I1JE09 (40S ribosomal protein S16), Glycine max

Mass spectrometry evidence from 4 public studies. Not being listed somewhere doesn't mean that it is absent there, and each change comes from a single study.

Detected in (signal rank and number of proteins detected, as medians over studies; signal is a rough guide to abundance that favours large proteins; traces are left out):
seed [rank 110 of 3500 (1 study)]
alternative protein food [rank 270 of 4300 (1 study)]
leaf [rank 840 of 4500 (2 studies, 780 to 890)]

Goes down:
first trifoliate leaves of soybean (Williams 82) seedlings grown hydroponically; low phosphate vs high phosphate: 1.5× (n=3)